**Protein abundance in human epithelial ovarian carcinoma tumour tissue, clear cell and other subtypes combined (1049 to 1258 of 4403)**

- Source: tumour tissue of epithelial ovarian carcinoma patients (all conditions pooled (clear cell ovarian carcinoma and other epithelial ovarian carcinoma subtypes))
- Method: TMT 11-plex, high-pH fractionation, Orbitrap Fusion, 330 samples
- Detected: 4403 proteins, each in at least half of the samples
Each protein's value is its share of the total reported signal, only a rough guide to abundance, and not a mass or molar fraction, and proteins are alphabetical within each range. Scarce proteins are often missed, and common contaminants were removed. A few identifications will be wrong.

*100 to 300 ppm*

| Gene | Protein id | Protein name |
| --- | --- | --- |
| ABCF1 | Q8NE71 | ATP-binding cassette sub-family F member 1 |
| ACAA1 | P09110 | 3-ketoacyl-CoA thiolase, peroxisomal |
| ACADM | P11310 | Medium-chain specific acyl-CoA dehydrogenase, mitochondrial |
| ACOT9 | Q9Y305 | Acyl-coenzyme A thioesterase 9, mitochondrial |
| ACP1 | P24666 | Low molecular weight phosphotyrosine protein phosphatase |
| ACSL4 | O60488 | Long-chain-fatty-acid--CoA ligase 4 |
| ACTR1A | P61163 | Alpha-centractin |
| ADSS2 | P30520 | Adenylosuccinate synthetase isozyme 2 |
| AGL | P35573 | Glycogen debranching enzyme |
| AKAP12 | Q02952 | A-kinase anchor protein 12 |
| AKR1C3 | P42330 | Aldo-keto reductase family 1 member C3 |
| ALDH5A1 | P51649 | Succinate-semialdehyde dehydrogenase, mitochondrial |
| ALYREF | Q86V81 | THO complex subunit 4 |
| AP1B1 | Q10567 | AP-1 complex subunit beta-1 |
| APOL2 | Q9BQE5 | Apolipoprotein L2 |
| ARFGAP3 | Q9NP61 | ADP-ribosylation factor GTPase-activating protein 3 |
| ARGLU1 | Q9NWB6 | Arginine and glutamate-rich protein 1 |
| ATP5F1E | P56381 | ATP synthase F(1) complex subunit epsilon, mitochondrial |
| ATP5IF1 | Q9UII2 | ATPase inhibitor, mitochondrial |
| BSG | P35613 | Basigin |
| C1S | P09871 | Complement C1s subcomponent |
| C8B | P07358 | Complement component C8 beta chain |
| CAMK2D | Q13557 | Calcium/calmodulin-dependent protein kinase type II subunit delta |
| CAPNS1 | P04632 | Calpain small subunit 1 |
| CAPZA1 | P52907 | F-actin-capping protein subunit alpha-1 |
| CD2AP | Q9Y5K6 | CD2-associated protein |
| CD59 | P13987 | CD59 glycoprotein |
| CFHR1 | Q03591 | Complement factor H-related protein 1 |
| CHID1 | Q9BWS9 | Chitinase domain-containing protein 1 |
| CKMT1A | P12532 | Creatine kinase U-type, mitochondrial |
| CLINT1 | Q14677 | Clathrin interactor 1 |
| CNOT1 | A5YKK6 | CCR4-NOT transcription complex subunit 1 |
| COL2A1 | P02458 | Collagen alpha-1(II) chain |
| CORO1C | Q9ULV4 | Coronin-1C |
| COX6B1 | P14854 | Cytochrome c oxidase subunit 6B1 |
| CPT1A | P50416 | Carnitine O-palmitoyltransferase 1, liver isoform |
| CRABP2 | P29373 | Cellular retinoic acid-binding protein 2 |
| CTBP2 | P56545 | C-terminal-binding protein 2 |
| CTH | P32929 | Cystathionine gamma-lyase |
| DCXR | Q7Z4W1 | L-xylulose reductase |
| DIAPH1 | O60610 | Protein diaphanous homolog 1 |
| DPT | Q07507 | Dermatopontin |
| DRG1 | Q9Y295 | Developmentally-regulated GTP-binding protein 1 |
| EFHD2 | Q96C19 | EF-hand domain-containing protein D2 |
| EIF1AX | P47813 | Eukaryotic translation initiation factor 1A, X-chromosomal |
| EIF3D | O15371 | Eukaryotic translation initiation factor 3 subunit D |
| EIF3H | O15372 | Eukaryotic translation initiation factor 3 subunit H |
| EIF3I | Q13347 | Eukaryotic translation initiation factor 3 subunit I |
| EIF4G2 | P78344 | Eukaryotic translation initiation factor 4 gamma 2 |
| ELOB | Q15370 | Elongin-B |
| EMD | P50402 | Emerin |
| EML2 | O95834 | Echinoderm microtubule-associated protein-like 2 |
| EPCAM | P16422 | Epithelial cell adhesion molecule |
| FARSA | Q9Y285 | Phenylalanine--tRNA ligase alpha subunit |
| FBLN2 | P98095 | Fibulin-2 |
| FHL2 | Q14192 | Four and a half LIM domains protein 2 |
| FLII | Q13045 | Protein flightless-1 homolog |
| FLOT1 | O75955 | Flotillin-1 |
| FREM2 | Q5SZK8 | FRAS1-related extracellular matrix protein 2 |
| FUBP3 | Q96I24 | Far upstream element-binding protein 3 |
| GBP1 | P32455 | Guanylate-binding protein 1 |
| GET3 | O43681 | ATPase GET3 |
| GLB1 | P16278 | Beta-galactosidase |
| GMPR2 | Q9P2T1 | GMP reductase 2 |
| GNA13 | Q14344 | Guanine nucleotide-binding protein subunit alpha-13 |
| GNAS | Q5JWF2 | Guanine nucleotide-binding protein G(s) subunit alpha isoforms XLas |
| GNB2 | P62879 | Guanine nucleotide-binding protein G(I)/G(S)/G(T) subunit beta-2 |
| GNS | P15586 | N-acetylglucosamine-6-sulfatase |
| GOLGB1 | Q14789 | Golgin subfamily B member 1 |
| GSPT1 | P15170 | Eukaryotic peptide chain release factor GTP-binding subunit ERF3A |
| GYS1 | P13807 | Glycogen [starch] synthase, muscle |
| H6PD | O95479 | GDH/6PGL endoplasmic bifunctional protein |
| HACD3 | Q9P035 | Very-long-chain (3R)-3-hydroxyacyl-CoA dehydratase 3 |
| HCFC1 | P51610 | Host cell factor 1 |
| HEXA | P06865 | Beta-hexosaminidase subunit alpha |
| HKDC1 | Q2TB90 | Hexokinase HKDC1 |
| HLA-B | P01889 | HLA class I histocompatibility antigen, B alpha chain |
| HMGB2 | P26583 | High mobility group protein B2 |
| HMGCL | P35914 | Hydroxymethylglutaryl-CoA lyase, mitochondrial |
| HMGN2 | P05204 | Non-histone chromosomal protein HMG-17 |
| HMGN4 | O00479 | High mobility group nucleosome-binding domain-containing protein 4 |
| HSDL2 | Q6YN16 | Hydroxysteroid dehydrogenase-like protein 2 |
| IGF2BP2 | Q9Y6M1 | Insulin-like growth factor 2 mRNA-binding protein 2 |
| IGHV1-2 | P23083 | Immunoglobulin heavy variable 1-2 |
| IGHV1-69 | P01742 | Immunoglobulin heavy variable 1-69 |
| IGHV3-30-5 | P0DP03 | Immunoglobulin heavy variable 3-30-5 |
| IGKV3-15 | P01624 | Immunoglobulin kappa variable 3-15 |
| IPO5 | O00410 | Importin-5 |
| ISOC1 | Q96CN7 | Isochorismatase domain-containing protein 1 |
| ISYNA1 | Q9NPH2 | Inositol-3-phosphate synthase 1 |
| ITIH3 | Q06033 | Inter-alpha-trypsin inhibitor heavy chain H3 |
| KIF13B | Q9NQT8 | Kinesin-like protein KIF13B |
| LAMC2 | Q13753 | Laminin subunit gamma-2 |
| LAMP1 | P11279 | Lysosome-associated membrane glycoprotein 1 |
| LBP | P18428 | Lipopolysaccharide-binding protein |
| LCN2 | P80188 | Neutrophil gelatinase-associated lipocalin |
| LETM1 | O95202 | Mitochondrial proton/calcium exchanger protein |
| LRPAP1 | P30533 | Alpha-2-macroglobulin receptor-associated protein |
| MANF | P55145 | Mesencephalic astrocyte-derived neurotrophic factor |
| MARCKS | P29966 | Myristoylated alanine-rich C-kinase substrate |
| MCM6 | Q14566 | DNA replication licensing factor MCM6 |
| MECP2 | P51608 | Methyl-CpG-binding protein 2 |
| MFGE8 | Q08431 | Lactadherin |
| MGST3 | O14880 | Glutathione S-transferase 3, mitochondrial |
| MNDA | P41218 | Myeloid cell nuclear differentiation antigen |
| MSLN | Q13421 | Mesothelin |
| MTHFD1L | Q6UB35 | Monofunctional C1-tetrahydrofolate synthase, mitochondrial |
| MXRA5 | Q9NR99 | Matrix-remodeling-associated protein 5 |
| MYLK | Q15746 | Myosin light chain kinase, smooth muscle |
| MYO1D | O94832 | Unconventional myosin-Id |
| NAA15 | Q9BXJ9 | N-alpha-acetyltransferase 15, NatA auxiliary subunit |
| NAGK | Q9UJ70 | N-acetyl-D-glucosamine kinase |
| NAPRT | Q6XQN6 | Nicotinate phosphoribosyltransferase |
| NASP | P49321 | Nuclear autoantigenic sperm protein |
| NCKAP1 | Q9Y2A7 | Nck-associated protein 1 |
| NDUFS3 | O75489 | NADH dehydrogenase [ubiquinone] iron-sulfur protein 3, mitochondrial |
| NDUFV1 | P49821 | NADH dehydrogenase [ubiquinone] flavoprotein 1, mitochondrial |
| NIPSNAP1 | Q9BPW8 | Protein NipSnap homolog 1 |
| NMT1 | P30419 | Glycylpeptide N-tetradecanoyltransferase 1 |
| NNMT | P40261 | Nicotinamide N-methyltransferase |
| NUDT21 | O43809 | Cleavage and polyadenylation specificity factor subunit 5 |
| NUP205 | Q92621 | Nuclear pore complex protein Nup205 |
| NUP98 | P52948 | Nuclear pore complex protein Nup98-Nup96 |
| OTUB1 | Q96FW1 | Ubiquitin thioesterase OTUB1 |
| OXSR1 | O95747 | Serine/threonine-protein kinase OSR1 |
| PACSIN2 | Q9UNF0 | Protein kinase C and casein kinase substrate in neurons protein 2 |
| PAFAH1B1 | P43034 | Platelet-activating factor acetylhydrolase IB subunit beta |
| PAFAH1B3 | Q15102 | Platelet-activating factor acetylhydrolase IB subunit alpha1 |
| PAPSS1 | O43252 | Bifunctional 3'-phosphoadenosine 5'-phosphosulfate synthase 1 |
| PCBD1 | P61457 | Pterin-4-alpha-carbinolamine dehydratase |
| PCCA | P05165 | Propionyl-CoA carboxylase alpha chain, mitochondrial |
| PCCB | P05166 | Propionyl-CoA carboxylase beta chain, mitochondrial |
| PCMT1 | P22061 | Protein-L-isoaspartate(D-aspartate) O-methyltransferase |
| PCOLCE | Q15113 | Procollagen C-endopeptidase enhancer 1 |
| PDAP1 | Q13442 | 28 kDa heat- and acid-stable phosphoprotein |
| PDIA5 | Q14554 | Protein disulfide-isomerase A5 |
| PES1 | O00541 | Pescadillo homolog |
| PGM3 | O95394 | Phosphoacetylglucosamine mutase |
| PLAA | Q9Y263 | Phospholipase A-2-activating protein |
| PLOD3 | O60568 | Multifunctional procollagen lysine hydroxylase and glycosyltransferase LH3 |
| PLTP | P55058 | Phospholipid transfer protein |
| PMPCA | Q10713 | Mitochondrial-processing peptidase subunit alpha |
| PMPCB | O75439 | Mitochondrial-processing peptidase subunit beta |
| PNN | Q9H307 | Pinin |
| PREP | P48147 | Prolyl endopeptidase |
| PRMT5 | O14744 | Protein arginine N-methyltransferase 5 |
| PRXL2A | Q9BRX8 | Peroxiredoxin-like 2A |
| PSMA5 | P28066 | Proteasome subunit alpha type-5 |
| PSMB5 | P28074 | Proteasome subunit beta type-5 |
| PSMB7 | Q99436 | Proteasome subunit beta type-7 |
| PSMB8 | P28062 | Proteasome subunit beta type-8 |
| PSMD8 | P48556 | 26S proteasome non-ATPase regulatory subunit 8 |
| PTGFRN | Q9P2B2 | Prostaglandin F2 receptor negative regulator |
| PTK7 | Q13308 | Inactive tyrosine-protein kinase 7 |
| RAI14 | Q9P0K7 | Ankycorbin |
| RANBP1 | P43487 | Ran-specific GTPase-activating protein |
| RANGAP1 | P46060 | Ran GTPase-activating protein 1 |
| RBM4 | Q9BWF3 | RNA-binding protein 4 |
| RECQL | P46063 | ATP-dependent DNA helicase Q1 |
| REEP5 | Q00765 | Receptor expression-enhancing protein 5 |
| RPL38 | P63173 | Large ribosomal subunit protein eL38 |
| RPS15 | P62841 | Small ribosomal subunit protein uS19 |
| RPS27 | P42677 | Small ribosomal subunit protein eS27 |
| RPS28 | P62857 | Small ribosomal subunit protein eS28 |
| RTN4 | Q9NQC3 | Reticulon-4 |
| SAA4 | P35542 | Serum amyloid A-4 protein |
| SACM1L | Q9NTJ5 | Phosphatidylinositol-3-phosphatase SAC1 |
| SART3 | Q15020 | Spliceosome associated factor 3, U4/U6 recycling protein |
| SBDS | Q9Y3A5 | Ribosome maturation protein SBDS |
| SCARB2 | Q14108 | Lysosome membrane protein 2 |
| SCP2 | P22307 | Sterol carrier protein 2 |
| SERPINB6 | P35237 | Serpin B6 |
| SFN | P31947 | 14-3-3 protein sigma |
| SFXN1 | Q9H9B4 | Sideroflexin-1 |
| SH3BGRL | O75368 | Adapter SH3BGRL |
| SLC4A1 | P02730 | Band 3 anion transport protein |
| SMS | P52788 | Spermine synthase |
| SNRPA | P09012 | U1 small nuclear ribonucleoprotein A |
| SNRPB | P14678 | Small nuclear ribonucleoprotein-associated proteins B and B' |
| SNRPD3 | P62318 | Small nuclear ribonucleoprotein Sm D3 |
| SNX3 | O60493 | Sorting nexin-3 |
| SRP68 | Q9UHB9 | Signal recognition particle subunit SRP68 |
| SSR3 | Q9UNL2 | Translocon-associated protein subunit gamma |
| STOML2 | Q9UJZ1 | Stomatin-like protein 2, mitochondrial |
| TARDBP | Q13148 | TAR DNA-binding protein 43 |
| TBCA | O75347 | Tubulin-specific chaperone A |
| TBCB | Q99426 | Tubulin-folding cofactor B |
| TCERG1 | O14776 | Transcription elongation regulator 1 |
| TFAM | Q00059 | Transcription factor A, mitochondrial |
| TFG | Q92734 | Protein TFG |
| THBS2 | P35442 | Thrombospondin-2 |
| TIMM44 | O43615 | Mitochondrial import inner membrane translocase subunit TIM44 |
| TJP1 | Q07157 | Tight junction protein 1 |
| TNKS1BP1 | Q9C0C2 | 182 kDa tankyrase-1-binding protein |
| TPP2 | P29144 | Tripeptidyl-peptidase 2 |
| TRA2B | P62995 | Transformer-2 protein homolog beta |
| TTLL12 | Q14166 | Tubulin--tyrosine ligase-like protein 12 |
| TXNL1 | O43396 | Thioredoxin-like protein 1 |
| UBAP2L | Q14157 | Ubiquitin-associated protein 2-like |
| UBE2N | P61088 | Ubiquitin-conjugating enzyme E2 N |
| UBTF | P17480 | Nucleolar transcription factor 1 |
| UQCRFS1 | P47985 | Cytochrome b-c1 complex subunit Rieske, mitochondrial |
| UTRN | P46939 | Utrophin |
| VAPA | Q9P0L0 | Vesicle-associated membrane protein-associated protein A |
| VASP | P50552 | Vasodilator-stimulated phosphoprotein |
| VPS13C | Q709C8 | Intermembrane lipid transfer protein VPS13C |
| VPS26A | O75436 | Vacuolar protein sorting-associated protein 26A |
| VPS4B | O75351 | Vacuolar protein sorting-associated protein 4B |
| YARS1 | P54577 | Tyrosine--tRNA ligase, cytoplasmic |
| YES1 | P07947 | Tyrosine-protein kinase Yes |